## CCL16 – C-C motif chemokine 16 in Homo sapiens [O15467]

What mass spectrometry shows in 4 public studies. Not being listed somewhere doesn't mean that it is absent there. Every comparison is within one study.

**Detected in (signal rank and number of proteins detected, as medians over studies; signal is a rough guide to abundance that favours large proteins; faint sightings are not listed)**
blood serum: rank 670 of 1300 (1 study)
aortic valve: rank 2600 of 3800 (1 study)

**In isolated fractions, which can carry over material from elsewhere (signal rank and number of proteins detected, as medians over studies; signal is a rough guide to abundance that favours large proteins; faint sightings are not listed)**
blood plasma, depleted of abundant proteins: rank 450 of 2000 (2 studies, 260 to 630)